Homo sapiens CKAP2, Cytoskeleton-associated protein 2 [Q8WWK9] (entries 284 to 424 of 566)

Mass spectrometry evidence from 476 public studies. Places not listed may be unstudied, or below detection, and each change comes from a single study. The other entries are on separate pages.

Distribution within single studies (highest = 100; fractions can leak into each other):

  BT-549 cells 100, HCC1954 cells 83, HCC1187 cells 81, HCC1937 cells 63, down to SK-BR-3 cells 45
  BT-20 cells 100, SUM149PT cells 88, HCC38 cells 80, HCC1143 cells 75, down to T47D cells 38
  BT-549 cells 100, MDA-MB-231 cells 63, MDA-MB-453 cells 60, HCC1599 cells 56, down to SUM185PE cells 32
  embryoid bodies 100, induced pluripotent stem cells 65, foreskin fibroblasts 21
  ML-2 cells 100, PL-21 cells 90, U-937 cells 75, KG-1 cells 64, down to MV4-11 cells 11
  induced pluripotent stem cells 100, iPSC-derived endothelial cells 12
  HEK293T cells 100, Jurkat cells 69, SK-N-AS cells 41, CAL-33 cells 35
  HEK293T cells 100, RPE1 cells 61, HCT116 cells 48, U2OS cells 41
  PH5CH hepatocytes 100, HuH-6 cells 45, SNU-387 cells 39, PLC/PRF/5 cells 38, down to HepG2 cells 16
  BLM cells 100, K562 cells 84, Jurkat cells 79, SK-MEL-147 cells 76, down to A431 cells 32
  MIA PaCa-2 cells 100, PANC-1 cells 92, SW1990 cells 51, HPAC cells 27, down to AsPC-1 cells 7
  PH5CM-LTb1 cells 100, PH5CH-LTm cells 98, PH5CH cells 67, Huh-6 cells 30, down to HepG2 cells 11
  GIN31 cells 100, GIN8 cells 46, GIN28 cells 37, astrocytes 24
  fractions of neural stem cells: nucleus 100, whole 46, cytosol 29
  NOMO-1 cells 100, MOLM-16 cells 60, K562 cells 40

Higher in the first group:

  human 22Rv1 prostate cancer cells vs human RWPE-1 benign prostate epithelial cells | 22Rv1 prostate cancer cells vs benign RWPE-1 cells, both in MEM | 1.6-fold (n=3)
  human A1847 ovarian cancer cells | thalidomide-degrader-resistant vs parental | 1.6-fold (n=4)
  human A375 melanoma cells | gemcitabine (20 nM, 24 h) vs untreated | 2.4-fold (n=3)
  human A375 melanoma cells | CR-1-31-B (10 nM, 36 h) vs DMSO | 3-fold (n=4)
  BRAF-inhibitor-resistant human A375R melanoma cells selected with PLX4032 | CR-1-31-B (10 nM, 36 h) vs DMSO | 2.5-fold (n=4)
  human A549 cells | NS1 G184R vs NS1 G184 virus (F103/M106 background) | 1.8-fold (n=6)
  human A549-hACE2 cells | SARS-CoV-2 infection vs mock infection, both with DMSO | 1.3-fold (n=2)
  primary B cells isolated from human peripheral blood and cultured | EBV infection (4 days) vs uninfected | 6.2-fold (n=3)
  primary B cells isolated from human peripheral blood and cultured | EBV infection (7 days) vs uninfected | 5.3-fold (n=3)
  primary B cells isolated from human peripheral blood and cultured | EBV infection (14 days) vs uninfected | 3.8-fold (n=3)
  primary B cells isolated from human peripheral blood and cultured | EBV infection (28 days) vs uninfected | 3.2-fold (n=3)
  cultured human cells | covalent PIN1 inhibitor CL41 vs DMSO | 2-fold (n=2)
  cultured human cells | covalent PIN1 inhibitor CL71 vs DMSO | 1.6-fold (n=2)
  human cultured cells | cysteine vs untreated | 1.8-fold (n=3)
  embryoid bodies differentiated from human hi12 iPSCs vs human hi12 induced pluripotent stem cells | embryoid bodies vs iPSCs | 1.5-fold (n=3)
  FACS-sorted erythroid cells from in vitro differentiation of human CD34+ hematopoietic stem and progenitor cells | polychromatophilic stage vs late basophilic stage | 1.6-fold (n=4)
  human EW-7 Ewing sarcoma cells with doxycycline-inducible EWSR1-FLI1 shRNA | doxycycline-induced EWSR1-FLI1 knockdown vs untreated | 1.9-fold (n=3)
  human fibroblast cells | Sendai virus (6 h) vs uninfected | 1.5-fold (n=2)
  human fibroblast cells | Sendai virus (8 h) vs uninfected | 1.7-fold (n=2)
  human HAP1 cells | USP18 knockout vs wild type, both treated with IFN | 1.9-fold (n=3)
  human HAP1 cells | IFNα2a vs untreated, in USP18 knockout | 1.7-fold (n=3)
  human HCT116 colorectal carcinoma cells | auranofin vs untreated control | 2.7-fold (n=3)
  human HCT-116 colon cancer cells | CB039 (24 h) vs DMSO | 2.1-fold (n=4)
  human HCT-116 colon cancer cells | CB093 (24 h) vs DMSO | 1.6-fold (n=4)
  human HCT116 cells | indisulam (24 h) vs DMSO | 2-fold (n=6)
  crude chromatin fraction of human HEK293 cells | heat shock vs control | 1.5-fold (n=3)
  urea-soluble insoluble fraction of human HEK293 cells transfected with huntingtin exon 1 constructs | Httex1 72Q-GFP vs GFP alone | 2.5-fold (n=3)
  human HEK-293 cells with a doxycycline-inducible GFP-TDP-43 wild type transgene | doxycycline induction of GFP-TDP-43 wild type vs uninduced | 1.7-fold (n=4)
  human HEK293 cells | COX6B1 knockout vs wild type | 1.6-fold (n=3)
  human HEK293 cells | ATP5F1B knockout vs wild type | 1.6-fold (n=3)
  human HEK293 wild-type cells | hypoxia (1% O2, 1 week) vs normoxia (21% O2) | 2.1-fold (n=3)
  human HEK293T cells | MLN4924 (2 µM, 24 h) vs DMSO | 1.8-fold (n=3)
  human HEK293T cells | chronic heat stress 39 °C for 1 day vs 37 °C, wild type | 2.2-fold (n=3)
  human HEK293T cells | chronic heat stress 39 °C for 1 day vs 37 °C, Hsp90α knockout | 2.1-fold (n=3)
  human HEK293T cells | chronic heat stress 39 °C for 4 days vs 37 °C, Hsp90α knockout | 1.8-fold (n=3)
  FBXO31-knockout human HEK293T cells carrying Shield-1-inducible DD-FLAG-FBXO31 | FBXO31 D334N vs wild-type FBXO31, both induced with Shield-1 for 12 h | 1.3-fold (n=3)
  human HEK293T cells | MG132 vs DMSO in complete medium | 2.3-fold (n=4)
  human HEK293T cells | MLN4924 vs DMSO in complete medium | 2.4-fold (n=4)
  human HEK293T cells | MG132 vs DMSO in cysteine-free medium | 1.8-fold (n=4)
  human HEK293T cells | MLN4924 vs DMSO in cysteine-free medium | 2-fold (n=4)
  human HFF-1 foreskin fibroblasts | HCMV infection (48 h) vs mock, in wild-type cells | 4.7-fold (n=4)
  human HFF-1 foreskin fibroblasts | HCMV infection (72 h) vs mock, in wild-type cells | quantified only in WT HCMV 72h (n=4)
  human HFF-1 foreskin fibroblasts | HCMV infection (72 h) vs mock, in ZAP knockout cells | quantified only in KO HCMV 72h (n=4)
  human HMC3 microglial cells | narciclasine (24 h) vs DMSO | 2-fold (n=3)
  human HT-1080 cells | NCGC-6782 (1 µM, 24 h) vs DMSO | 2.1-fold (n=4)
  human HT-1080 cells | PSTK knockout vs wild type | 1.7-fold (n=5)
  human hTERT-RPE-1 cells synchronised with palbociclib | 6 h (S phase) vs 0 h after release from palbociclib arrest | 1.9-fold (n=2)
  human hTERT-RPE-1 cells synchronised with palbociclib | 10 h (G2) vs 0 h after release from palbociclib arrest | 3.2-fold (n=2)
  human hTERT-RPE-1 cells synchronised with palbociclib | 15 h (M/early G1) vs 0 h after release from palbociclib arrest | 4.2-fold (n=2)
  human Huh7 hepatoma cells | MERS-CoV infection (24 h) vs mock | 1.5-fold (n=3)
  proliferative early-passage human IMR90 lung fibroblasts | DMAG-17 (3 days) vs untreated | 2.5-fold (n=3)
  human IMR90 lung fibroblasts | 8 uM Bortezomib (4 h) vs untreated, proliferative cells | 1.7-fold (n=4)
  human IMR90 lung fibroblasts | 8 uM Bortezomib (4 h) vs untreated, senescent cells | 1.7-fold (n=4)
  human iPSC-derived NGN2-induced glutamatergic neurons | differentiation time point 10 vs time point 1 | 2.3-fold (n=2)
  H9 human embryonic stem cells differentiating into induced neurons by NGN2 induction | day 1 vs day 0 of neuronal differentiation | 1.8-fold (n=2)
  human induced pluripotent stem cells 201B7 vs human dermal fibroblasts HDF1388 in culture | iPSC 201B7 vs parental dermal fibroblasts | 6.3-fold (n=3)
  small extracellular vesicles from the supernatant of human iPSC-derived astrocytes | JC polyomavirus infection (day 14) vs mock infection | quantified only in JCPyV D14 (n=4)
  small extracellular vesicles from the supernatant of human iPSC-derived astrocytes | JC polyomavirus infection (day 21) vs mock infection | quantified only in JCPyV D21 (n=4)
  small extracellular vesicles from the supernatant of human iPSC-derived astrocytes | JC polyomavirus infection (day 28) vs mock infection | quantified only in JCPyV D28 (n=4)
  decellularized extracellular matrix deposited by iPSC-derived cardiac fibroblasts | pro-fibrotic conditions (no bFGF, higher seeding density) vs control (bFGF) | 4.5-fold (n=3)
  human induced pluripotent stem cells differentiated into keratinocytes in culture | passage 0 vs day 17 of differentiation | 6.1-fold (n=5)
  human K029A melanoma cells | pitavastatin plus GGPP vs pitavastatin alone, in BRAF-inhibitor resistant cells | 2-fold (n=3)
  human MDA-MB-231 triple-negative breast cancer cells | TR-57 (150 nM, 48 h) vs DMSO vehicle | 7.4-fold (n=11)
  human MDA-MB-435 cells | CPYPP (10 µM, 24 h) vs untreated | quantified only in CPYPP (n=2)
  human MEL202 uveal melanoma cells with SF3B1 R625G mutation | talazoparib (50 nM, 48 h) vs DMSO | 2.5-fold (n=3)
  human MEL202 R625G-DEG (SF3B1 revertant, degron knock-in) uveal melanoma cells | talazoparib (50 nM, 48 h) vs DMSO | 1.5-fold (n=2)
  human OPM2 multiple myeloma cells | 3 nM carfilzomib (16 h) vs DMSO | 1.4-fold (n=3)
  human OV231 ovarian cancer cells | wheldone (1 µM, 24 h) vs DMSO | 1.8-fold (n=3)
  human OVCAR3 ovarian cancer cells | wheldone (1 µM, 24 h) vs DMSO | 1.5-fold (n=3)
  human PaTu-8902 pancreatic cancer cells | 500 nM brequinar (24 h) vs DMSO | 1.3-fold (n=3)
  human PaTu-8902 pancreatic cancer cells | 5 uM brequinar (24 h) vs DMSO | 1.7-fold (n=3)
  human PaTu-8902 pancreatic cancer cells | 500 nM brequinar (7 days) vs DMSO | 1.9-fold (n=3)
  human PaTu-8902 pancreatic cancer cells | 5 uM brequinar (7 days) vs DMSO | 3.6-fold (n=3)
  human PaTu-8988T pancreatic cancer cells | 5 uM brequinar (24 h) vs DMSO | 1.5-fold (n=3)
  human PC3 prostate cancer cells vs human RWPE-1 benign prostate epithelial cells | PC3 prostate cancer cells vs benign RWPE-1 cells, both in MEM | 1.7-fold (n=3)
  human PSN1 pancreatic cancer cells | JNJ-64619178 plus indisulam (96 h) vs DMSO | 1.9-fold (n=8)
  human induced pluripotent stem cell-derived retinal pigment epithelium monolayers | 48 h after enzymatic dissociation vs undissociated monolayer | 2.1-fold (n=3)
  human RPE1 cells arrested in G1 with palbociclib | palbociclib alone (enlarged) vs palbociclib plus Torin1 for 6 days | 2.8-fold (n=3)
  human RPE1 cells arrested in G1 with palbociclib | enlarged cells vs contact-inhibited cells, both in palbociclib for 6 days | 3.3-fold (n=3)
  human RWPE-1 benign prostate epithelial cells | KSFM vs MEM culture medium in RWPE-1 cells | 2.4-fold (n=3)
  human SEM B-cell acute lymphoblastic leukemia cells carrying an auxin-inducible degron on CTCF | CTCF degradation by IAA (24 h) vs untreated | 1.3-fold (n=3)
  human SH-SY5Y neuroblastoma cells | retinoic acid in 10% FBS for 6 days vs undifferentiated | 2.7-fold (n=3)
  human SK-N-BE2 neuroblastoma cells | VZV infection (48 h) vs uninfected | 2.3-fold (n=12)
  human SK-N-BE2 neuroblastoma cells | VZV infection (22 h) vs uninfected | 1.9-fold (n=4)
  human SK-N-BE2 neuroblastoma cells | VZV infection (30 h) vs uninfected | 3.1-fold (n=4)
  human SKOV3-IP1 ovarian cancer cells | 500 nM decitabine vs untreated | 1.9-fold (n=3)
  human SUM159 breast cancer cells | MZ1-resistant vs parental | 5.3-fold (n=4)
  human U1 promonocytic cells latently infected with HIV-1 | DON vs untreated | 2.2-fold (n=3)
  human U1 promonocytic cells latently infected with HIV-1 | DON plus prostratin vs untreated | 2.3-fold (n=3)
  human U251 glioblastoma cells under continuous temozolomide treatment | temozolomide for 3 days vs untreated | 2.5-fold (n=5)
  human U251 glioblastoma cells under continuous temozolomide treatment | temozolomide for 6 days vs untreated | 3.2-fold (n=5)
  human U251 glioblastoma cells under continuous temozolomide treatment | temozolomide for 10 days vs untreated | 1.5-fold (n=5)
  human U251 glioblastoma cells under continuous temozolomide treatment | temozolomide for 21 days vs untreated | 1.9-fold (n=5)
  human U937 promonocytic cells | DON vs untreated | 2.4-fold (n=3)
  human U937 promonocytic cells | DON plus prostratin vs untreated | 2.2-fold (n=3)
  human VCaP prostate cancer cells after 2 days in hormone-deprived medium | 1 nM R1881 for 14 h vs DMSO | 1.6-fold (n=3)

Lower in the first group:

  human 1BR3-hTERT immortalized fibroblasts | 6 Gy irradiation (48 h) vs untreated, in PBRM1 knockout cells | 2.2-fold (n=2)
  human 22Rv1 prostate cancer cells | PeS-9 (4 µM, 48 h) vs DMSO vehicle | 2.5-fold (n=3)
  human A375 melanoma cells | gemcitabine plus JNK-IN-8 vs gemcitabine alone | 2.6-fold (n=3)
  human A375 melanoma cells | vemurafenib (24 h) vs untreated | 5.7-fold (n=3)
  human A375 melanoma cells | riboflavin-deficient vs 1 µM riboflavin medium, 144 h | 2.6-fold (n=5)
  human A431 epidermoid carcinoma cells | gefitinib (24 h) vs untreated, both with control siRNA | 1.3-fold (n=3)
  human A431 epidermoid carcinoma cells | gefitinib (48 h) vs untreated, both with control siRNA | 2-fold (n=3)
  human A549 cells | PR8 virus with NS1 F103/M106 infection vs mock | 1.7-fold (n=6)
  differentiated polarized monolayers of human ARPE-19 cells | LPS (24 h) vs untreated | 1.8-fold (n=3)
  human BT474 breast cancer cells | 20 µM E2 vs untreated | 3.3-fold (n=4)
  human CD4+ T cells infected in vitro with wild-type HIV-1 | tazemetostat vs DMSO, wild-type HIV-1 infection | 1.6-fold (n=6)
  human cerebral organoids derived from stem cells | day 25 vs day 0 of differentiation | 2.9-fold (n=4)
  human cerebral organoids derived from stem cells | day 70 vs day 0 of differentiation | 3.9-fold (n=4)
  human cerebral organoids derived from stem cells | day 120 vs day 0 of differentiation | 3.3-fold (n=4)
  human CHLA-25 Ewing sarcoma cells with doxycycline-inducible EWSR1-ERG shRNA | doxycycline-induced EWSR1-ERG knockdown vs untreated | 2.1-fold (n=3)
  10-week cortical organoids differentiated from human induced pluripotent stem cells vs human induced pluripotent stem cells (UCLiOO017-A-1 line) | cortical organoids (IDMA medium) vs undifferentiated iPSCs | quantified only in iPSC (n=3)
  cultured human cells (FamB set) | Torin vs DMSO | 1.4-fold (n=4)
  human neural stem cells differentiated in culture for 14 days vs human neural stem cells in culture | 14 days of differentiation (PBS) vs undifferentiated | 2.2-fold (n=3)
  human DU145 prostate cancer cells | GC7 vs untreated | 1.8-fold (n=3)
  embryoid bodies differentiated from human HS980 embryonic stem cells vs human HS980 embryonic stem cells | embryoid body differentiation vs undifferentiated stem cells | 1.4-fold (n=3)
  FACS-sorted erythroid cells from in vitro differentiation of human CD34+ hematopoietic stem and progenitor cells | orthochromatic stage vs polychromatophilic stage | 2.5-fold (n=4)
  patient-derived GNS166 glioma stem cells cultured as adherent neural stem cell cultures | 5 µM FRB44 vs untreated | 3.6-fold (n=4)
  patient-derived GNS166 glioma stem cells cultured as adherent neural stem cell cultures | 5 µM FRB56 vs untreated | 3.4-fold (n=4)
  human HCC827 lung adenocarcinoma cells | gefitinib-resistant HCC827/GR vs parental HCC827 | 4.5-fold (n=3)
  human HL-60 clone 15 cells | sodium butyrate (0.5 mM, 5 days) vs undifferentiated | 1.6-fold (n=4)
  human HL-60 clone 15 cells | sodium butyrate plus IL-5 (5 days) vs undifferentiated | 1.6-fold (n=4)
  human Hs578T breast cancer cells | CD44 siRNA knockdown vs control | 2-fold (n=3)
  human HT-1080 fibrosarcoma cells | RSL3 vs vehicle (DMSO) | 1.4-fold (n=3)
  human HT29 colorectal cancer cells | PHD2 and GSTP1 double knockout vs control | 1.6-fold (n=3)
  NP-40-insoluble fraction of human IMR90 lung fibroblasts | replicative senescent vs proliferative | 3.4-fold (n=4)